**Spn42De (Serpin 42De, isoform B), Drosophila melanogaster**

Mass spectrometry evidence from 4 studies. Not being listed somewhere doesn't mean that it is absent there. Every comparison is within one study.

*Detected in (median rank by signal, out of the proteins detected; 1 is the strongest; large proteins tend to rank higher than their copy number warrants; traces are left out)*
prepupa  #4500 of 6900 (1 study)

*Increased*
fat body of third instar Drosophila melanogaster larvae | POLγ exonuclease-deficient mtDNA mutator vs tamas wild-type control | 4.9-fold (n=4)
indirect flight muscles of adult Drosophila melanogaster | salm knockdown vs wild type | 2.5-fold (n=2)
whole third instar Drosophila melanogaster larvae | POLγ exonuclease-deficient mtDNA mutator vs tamas wild-type control | 6.9-fold (n=4)
Drosophila S2R+ cells | Fl(2)d knockdown vs lacZ control knockdown | quantified only in Fl(2)d knockdown (n=4)

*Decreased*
whole third instar Drosophila melanogaster larvae | heterozygous atg2 mutation vs mtDNA mutator alone | 1.7-fold (n=4)